Title: PA2895 (Anti-sigma factor SbrR), Pseudomonas aeruginosa [Q9HZV2]

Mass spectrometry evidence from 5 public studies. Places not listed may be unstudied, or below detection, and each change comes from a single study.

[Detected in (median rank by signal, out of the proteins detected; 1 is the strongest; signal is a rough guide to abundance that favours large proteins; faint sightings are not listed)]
- cultured cells (Pseudomonas aeruginosa with Pseudomonas phage WCHPA-P1)  rank 2000 of 3400 (1 study)
- cultured cells  rank 2200 of 3900 (3 studies, 1500 to 2800)

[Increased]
- carbenicillin (4 h) vs untreated 4 h control — Pseudomonas aeruginosa clinical isolate LESB58 grown in cation-adjusted Mueller-Hinton broth — 1.9× (n=4)
- oxaborole-resistant mutant 11 vs wild type — Pseudomonas aeruginosa cultured in LB medium to early stationary phase — 1.8× (n=4)